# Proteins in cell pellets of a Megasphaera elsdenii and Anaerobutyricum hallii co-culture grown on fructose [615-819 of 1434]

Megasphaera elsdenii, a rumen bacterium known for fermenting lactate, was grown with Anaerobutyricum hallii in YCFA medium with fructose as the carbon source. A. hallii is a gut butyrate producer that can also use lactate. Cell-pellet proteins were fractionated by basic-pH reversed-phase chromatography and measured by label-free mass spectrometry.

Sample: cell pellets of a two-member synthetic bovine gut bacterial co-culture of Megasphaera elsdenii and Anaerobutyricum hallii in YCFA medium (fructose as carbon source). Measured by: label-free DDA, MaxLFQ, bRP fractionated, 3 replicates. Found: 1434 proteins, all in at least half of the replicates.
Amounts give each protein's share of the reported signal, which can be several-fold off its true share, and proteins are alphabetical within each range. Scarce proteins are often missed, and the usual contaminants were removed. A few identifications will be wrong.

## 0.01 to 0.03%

| gene or accession | name | matched species |
| --- | --- | --- |
| AVO73478.1 | DUF362 domain-containing protein | Megasphaera elsdenii |
| AVO73487.1 | metal-dependent hydrolase | Megasphaera elsdenii |
| AVO73534.1 | M18 family aminopeptidase | Megasphaera elsdenii |
| AVO73568.1 | ribosome maturation factor RimP | Megasphaera elsdenii |
| AVO73578.1 | homocysteine S-methyltransferase | Megasphaera elsdenii |
| AVO73582.1 | DNA polymerase I | Megasphaera elsdenii |
| AVO73588.1 | 23S rRNA (guanosine(2251)-2'-O)-methyltransferase RlmB | Megasphaera elsdenii |
| AVO73600.1 | type III-A CRISPR-associated RAMP protein Csm5 | Megasphaera elsdenii |
| AVO73616.1 | DNA helicase UvrB | Megasphaera elsdenii |
| AVO73620.1 | DUF535 domain-containing protein | Megasphaera elsdenii |
| AVO73639.1 | SPFH domain-containing protein | Megasphaera elsdenii |
| AVO73692.1 | tRNA (adenosine(37)-N6)-threonylcarbamoyltransferase complex transferase subunit TsaD | Megasphaera elsdenii |
| AVO73694.1 | tRNA (adenosine(37)-N6)-threonylcarbamoyltransferase complex dimerization subunit type 1 TsaB | Megasphaera elsdenii |
| AVO73719.1 | 50S ribosomal protein L28 | Megasphaera elsdenii |
| AVO73726.1 | penicillin-binding protein 1A | Megasphaera elsdenii |
| AVO73729.1 | enoyl-CoA hydratase/isomerase family protein | Megasphaera elsdenii |
| AVO73763.1 | acyl carrier protein | Megasphaera elsdenii |
| AVO73769.1 | hypothetical protein C6362_01725 | Megasphaera elsdenii |
| AVO73773.1 | LPS export ABC transporter permease LptG | Megasphaera elsdenii |
| AVO73774.1 | LPS export ABC transporter ATP-binding protein | Megasphaera elsdenii |
| AVO73779.1 | 3-deoxy-manno-octulosonate cytidylyltransferase | Megasphaera elsdenii |
| AVO73782.1 | lipid A export permease/ATP-binding protein MsbA | Megasphaera elsdenii |
| AVO73793.1 | nickel-dependent lactate racemase | Megasphaera elsdenii |
| AVO73811.1 | energy-coupling factor transporter transmembrane protein EcfT | Megasphaera elsdenii |
| AVO73831.1 | FAD-binding oxidoreductase | Megasphaera elsdenii |
| AVO73875.1 | RNA-binding protein | Megasphaera elsdenii |
| AVO73885.1 | amino acid ABC transporter ATP-binding protein | Megasphaera elsdenii |
| AVO73891.1 | hypothetical protein C6362_02405 | Megasphaera elsdenii |
| AVO73892.1 | hypothetical protein C6362_02410 | Megasphaera elsdenii |
| AVO73912.1 | 1-(5-phosphoribosyl)-5-[(5-phosphoribosylamino)methylideneamino]imidazole-4-carboxamide isomerase | Megasphaera elsdenii |
| AVO73916.1 | histidinol dehydrogenase | Megasphaera elsdenii |
| AVO73932.1 | nickel-dependent lactate racemase | Megasphaera elsdenii |
| AVO73934.1 | dicarboxylate/amino acid:cation symporter | Megasphaera elsdenii |
| AVO73944.1 | hypothetical protein C6362_02715 | Megasphaera elsdenii |
| AVO73967.1 | putative selenium-dependent hydroxylase accessory protein YqeC | Megasphaera elsdenii |
| AVO73997.1 | hypothetical protein C6362_03020 | Megasphaera elsdenii |
| AVO74025.1 | AMP-binding protein | Megasphaera elsdenii |
| AVO74040.1 | N-acetylglucosamine-6-phosphate deacetylase | Megasphaera elsdenii |
| AVO74044.1 | hypothetical protein C6362_03265 | Megasphaera elsdenii |
| AVO74112.1 | hypothetical protein C6362_03705 | Megasphaera elsdenii |
| AVO74127.1 | crotonase | Megasphaera elsdenii |
| AVO74130.1 | cobalt chelatase | Megasphaera elsdenii |
| AVO74142.1 | YbaB/EbfC family nucleoid-associated protein | Megasphaera elsdenii |
| AVO74149.1 | hypothetical protein C6362_03915 | Megasphaera elsdenii |
| AVO74152.1 | diaminopimelate epimerase | Megasphaera elsdenii |
| AVO74173.1 | tRNA uridine-5-carboxymethylaminomethyl(34) synthesis enzyme MnmG | Megasphaera elsdenii |
| AVO74175.1 | D-alanyl-D-alanine carboxypeptidase | Megasphaera elsdenii |
| AVO74195.1 | copper-translocating P-type ATPase | Megasphaera elsdenii |
| AVO74230.1 | xanthine phosphoribosyltransferase | Megasphaera elsdenii |
| AVO74265.1 | putative selenate reductase subunit YgfK | Megasphaera elsdenii |
| AVO74275.1 | molybdopterin-binding protein | Megasphaera elsdenii |
| AVO74276.1 | cyclic pyranopterin monophosphate synthase MoaC | Megasphaera elsdenii |
| AVO74281.1 | hypothetical protein C6362_04630 | Megasphaera elsdenii |
| AVO74307.1 | MBL fold metallo-hydrolase | Megasphaera elsdenii |
| AVO74309.1 | DUF445 domain-containing protein | Megasphaera elsdenii |
| AVO74312.1 | radical SAM protein | Megasphaera elsdenii |
| AVO74340.1 | thioredoxin | Megasphaera elsdenii |
| AVO74358.1 | carbonic anhydrase | Megasphaera elsdenii |
| AVO74366.1 | MetQ/NlpA family ABC transporter substrate-binding protein | Megasphaera elsdenii |
| AVO74440.1 | 50S ribosomal protein L30 | Megasphaera elsdenii |
| AVO74442.1 | preprotein translocase subunit SecY | Megasphaera elsdenii |
| AVO74456.1 | protein tyrosine phosphatase | Megasphaera elsdenii |
| AVO74460.1 | sugar transferase | Megasphaera elsdenii |
| AVO74499.1 | methylenetetrahydrofolate reductase | Megasphaera elsdenii |
| AVO74510.1 | central glycolytic regulator | Megasphaera elsdenii |
| AVO74523.1 | TIGR00159 family protein | Megasphaera elsdenii |
| AVO74558.1 | DNA-binding protein | Megasphaera elsdenii |
| AVO74579.1 | NAD(P)/FAD-dependent oxidoreductase | Megasphaera elsdenii |
| AVO74580.1 | (d)CMP kinase | Megasphaera elsdenii |
| AVO74581.1 | 1-acyl-sn-glycerol-3-phosphate acyltransferase | Megasphaera elsdenii |
| AVO74595.1 | homoserine kinase | Megasphaera elsdenii |
| AVO74634.1 | aminopeptidase P family protein | Megasphaera elsdenii |
| AVO74638.1 | transcription antitermination factor NusB | Megasphaera elsdenii |
| AVO74650.1 | 4-hydroxy-tetrahydrodipicolinate synthase | Megasphaera elsdenii |
| AVO74652.1 | ATP-dependent helicase | Megasphaera elsdenii |
| AVO74659.1 | DUF1653 domain-containing protein | Megasphaera elsdenii |
| AVO74671.1 | signal recognition particle protein | Megasphaera elsdenii |
| AVO74690.1 | hypothetical protein C6362_06980 | Megasphaera elsdenii |
| AVO74758.1 | signal peptidase I | Megasphaera elsdenii |
| AVO74785.1 | UDP-N-acetylmuramoyl-tripeptide--D-alanyl-D-alanine ligase | Megasphaera elsdenii |
| AVO74789.1 | UDP-N-acetylmuramate--L-alanine ligase | Megasphaera elsdenii |
| AVO74793.1 | transcriptional repressor NrdR | Megasphaera elsdenii |
| AVO74798.1 | glycosyltransferase family 9 protein | Megasphaera elsdenii |
| AVO74815.1 | Holliday junction resolvase RuvX | Megasphaera elsdenii |
| AVO74825.1 | tryptophan--tRNA ligase | Megasphaera elsdenii |
| AVO74840.1 | UTP--glucose-1-phosphate uridylyltransferase | Megasphaera elsdenii |
| AVO74867.1 | tRNA guanosine(34) transglycosylase Tgt | Megasphaera elsdenii |
| AVO74899.1 | lactoylglutathione lyase | Megasphaera elsdenii |
| AVO74900.1 | tRNA threonylcarbamoyladenosine dehydratase | Megasphaera elsdenii |
| AVO74901.1 | anaerobic ribonucleoside-triphosphate reductase | Megasphaera elsdenii |
| AVO74902.1 | anaerobic ribonucleoside-triphosphate reductase activating protein | Megasphaera elsdenii |
| AVO74907.1 | peptide chain release factor 1 | Megasphaera elsdenii |
| AVO74918.1 | alcohol dehydrogenase | Megasphaera elsdenii |
| AVO74919.1 | U32 family peptidase | Megasphaera elsdenii |
| AVO74920.1 | endonuclease MutS2 | Megasphaera elsdenii |
| AVO74925.1 | S-layer homology domain-containing protein | Megasphaera elsdenii |
| AVO74934.1 | transketolase | Megasphaera elsdenii |
| AVO74935.1 | nicotinate phosphoribosyltransferase | Megasphaera elsdenii |
| AVO74972.1 | ribosome biogenesis GTPase YlqF | Megasphaera elsdenii |
| AVO74983.1 | NAD(+) synthase | Megasphaera elsdenii |
| AVO74992.1 | nitrite/sulfite reductase | Megasphaera elsdenii |
| AVO75025.1 | glutamate 5-kinase | Megasphaera elsdenii |
| AVO75053.1 | MBL fold metallo-hydrolase | Megasphaera elsdenii |
| AVO75065.1 | deoxyuridine 5'-triphosphate nucleotidohydrolase | Megasphaera elsdenii |
| AVO75067.1 | phosphopentomutase | Megasphaera elsdenii |
| AVO75068.1 | thymidine phosphorylase | Megasphaera elsdenii |
| AVO75093.1 | S-adenosylmethionine decarboxylase proenzyme | Megasphaera elsdenii |
| AVO75100.1 | PhzF family phenazine biosynthesis protein | Megasphaera elsdenii |
| AVO75105.1 | dCTP deaminase | Megasphaera elsdenii |
| AVO75106.1 | peptidase S58 family protein | Megasphaera elsdenii |
| AVO75107.1 | UDP-galactopyranose mutase | Megasphaera elsdenii |
| AVO75175.1 | elongation factor 4 | Megasphaera elsdenii |
| AVO75203.1 | DNA helicase PcrA | Megasphaera elsdenii |
| AVO75210.1 | dTDP-4-dehydrorhamnose reductase | Megasphaera elsdenii |
| AVO75224.1 | uroporphyrinogen-III C-methyltransferase | Megasphaera elsdenii |
| AVO75236.1 | aminopeptidase | Megasphaera elsdenii |
| AVO75246.1 | peptide chain release factor 3 | Megasphaera elsdenii |
| AVO75307.1 | adenosylmethionine decarboxylase | Megasphaera elsdenii |
| AVO75317.1 | YicC family protein | Megasphaera elsdenii |
| AVO75325.1 | methionyl-tRNA formyltransferase | Megasphaera elsdenii |
| AVO75328.1 | Stp1/IreP family PP2C-type Ser/Thr phosphatase | Megasphaera elsdenii |
| AVO75332.1 | bifunctional diaminohydroxyphosphoribosylaminopyrimidine deaminase/5-amino-6-(5-phosphoribosylamino)uracil reductase RibD | Megasphaera elsdenii |
| AVO75333.1 | riboflavin synthase | Megasphaera elsdenii |
| AVO75336.1 | glycosyltransferase family 1 protein | Megasphaera elsdenii |
| AVO75342.1 | nucleotide sugar dehydrogenase | Megasphaera elsdenii |
| AVO75346.1 | S-methyl-5'-thioadenosine phosphorylase | Megasphaera elsdenii |
| AVO75351.1 | peptidase M48 | Megasphaera elsdenii |
| AVO75378.1 | transcriptional repressor LexA | Megasphaera elsdenii |
| AVO75408.1 | NAD(P)-dependent oxidoreductase | Megasphaera elsdenii |
| AVO75438.1 | phosphoribosylglycinamide formyltransferase | Megasphaera elsdenii |
| AVO75473.1 | ABC transporter ATP-binding protein | Megasphaera elsdenii |
| AVO75483.1 | septum formation inhibitor Maf | Megasphaera elsdenii |
| AVO75520.1 | penicillin-binding protein 2 | Megasphaera elsdenii |
| AVO75529.1 | class I SAM-dependent rRNA methyltransferase | Megasphaera elsdenii |
| AVO75539.1 | 16S rRNA (adenine(1518)-N(6)/adenine(1519)-N(6))-dimethyltransferase RsmA | Megasphaera elsdenii |
| AVO75565.1 | XRE family transcriptional regulator | Megasphaera elsdenii |
| AVO75591.1 | molybdate ABC transporter substrate-binding protein | Megasphaera elsdenii |
| AVO75614.1 | leucyl aminopeptidase | Megasphaera elsdenii |
| CCC74192.1 | glucose-1-phosphate adenylyltransferase | Megasphaera elsdenii |
| CS1D02G067100.1 |  |  |
| CS1D02G101600.1 |  |  |
| CS2A02G295600.1 |  |  |
| CS2D02G573000.1 |  |  |
| CS3B02G062900.1.cds1 |  |  |
| CS3D02G052100.1.cds1 |  |  |
| CS3D02G535900.1.cds1 |  |  |
| CS4B02G328000.1.cds1 |  |  |
| CS4D02G206100.1 |  |  |
| CS5D02G019800.1 |  |  |
| CS5D02G020900.1 |  |  |
| CS7D02G031700.1.cds1 |  |  |
| WP_005344029.1 | 30S ribosomal protein S18 |  |
| WP_005344623.1 | 30S ribosomal protein S11 |  |
| WP_005347529.1 | 30S ribosomal protein S19 |  |
| WP_014015502.1 | NADH:flavin oxidoreductase | Megasphaera elsdenii |
| WP_014015799.1 | NAD-dependent epimerase/dehydratase family protein | Megasphaera elsdenii |
| WP_014016113.1 | HAD family hydrolase | Megasphaera elsdenii |
| WP_014016182.1 | iron-containing alcohol dehydrogenase | Megasphaera elsdenii |
| WP_014016325.1 | TRAM domain-containing protein | Megasphaera elsdenii |
| WP_014016597.1 | NADH:flavin oxidoreductase | Megasphaera elsdenii |
| WP_014016622.1 | carbon-nitrogen hydrolase family protein | Megasphaera elsdenii |
| WP_021906548.1 | transcription termination/antitermination factor NusG |  |
| WP_021906679.1 | carbamate kinase |  |
| WP_021906718.1 | IMP dehydrogenase |  |
| WP_021906964.1 | ribose 5-phosphate isomerase B |  |
| WP_021907073.1 | NADH dehydrogenase | Anaerobutyricum hallii |
| WP_021907115.1 | HPr family phosphocarrier protein |  |
| WP_021907224.1 | ribosome recycling factor |  |
| WP_021907673.1 | elongation factor P |  |
| WP_021907677.1 | co-chaperone GroES |  |
| WP_021907691.1 | dihydroxyacetone kinase subunit L |  |
| WP_021907780.1 | glucose-6-phosphate isomerase | Anaerobutyricum hallii |
| WP_021908149.1 | phosphate acetyltransferase |  |
| WP_021908156.1 | iMP cyclohydrolase-like protein |  |
| WP_021908165.1 | aspartate kinase |  |
| WP_021908168.1 | 50S ribosomal protein L20 |  |
| WP_021908295.1 | 30S ribosomal protein S16 |  |
| WP_021908331.1 | F0F1 ATP synthase subunit beta | Anaerobutyricum hallii |
| WP_096238879.1 | lysine--tRNA ligase |  |
| WP_096238928.1 | sugar kinase |  |
| WP_096239070.1 | PTS transporter subunit EIIA | Anaerobutyricum hallii |
| WP_096239080.1 | proline--tRNA ligase | Anaerobutyricum hallii |
| WP_096239081.1 | phospho-sugar mutase | Anaerobutyricum hallii |
| WP_096239108.1 | glutamine--fructose-6-phosphate transaminase (isomerizing) | Anaerobutyricum hallii |
| WP_096239185.1 | ABC transporter substrate-binding protein | Anaerobutyricum hallii |
| WP_096239363.1 | ATP-dependent Clp endopeptidase proteolytic subunit ClpP | Anaerobutyricum hallii |
| WP_096239402.1 | acetate kinase | Anaerobutyricum hallii |
| WP_096239481.1 | ABC transporter substrate-binding protein | Anaerobutyricum hallii |
| WP_096239524.1 | FAD-binding oxidoreductase |  |
| WP_096239564.1 | elongation factor G | Anaerobutyricum hallii |
| WP_096239614.1 | translation initiation factor IF-2 | Anaerobutyricum hallii |
| WP_096239677.1 | transporter substrate-binding domain-containing protein | Anaerobutyricum hallii |
| WP_096239890.1 | electron transport complex subunit RsxC | Anaerobutyricum hallii |
| WP_096240249.1 | polyribonucleotide nucleotidyltransferase |  |
| WP_096240381.1 | putative manganese-dependent inorganic diphosphatase | Anaerobutyricum hallii |
| WP_096240479.1 | phosphoglycerate dehydrogenase |  |
| WP_096240718.1 | carboxyl transferase | Anaerobutyricum hallii |
| WP_096240751.1 | rod shape-determining protein |  |
| WP_096240912.1 | threonine synthase | Anaerobutyricum hallii |
| WP_096241213.1 | DNA-directed RNA polymerase subunit beta' |  |
| WP_096241298.1 | hypothetical protein | Anaerobutyricum hallii |
| WP_096241300.1 | diol dehydratase reactivase subunit alpha | Anaerobutyricum hallii |
| WP_096241377.1 | glucose-1-phosphate adenylyltransferase subunit GlgD | Anaerobutyricum hallii |
| WP_096241539.1 | UDP-N-acetylmuramoyl-L-alanyl-D-glutamate--2,6-diaminopimelate ligase | Anaerobutyricum hallii |
| WP_096241603.1 | preprotein translocase subunit YajC |  |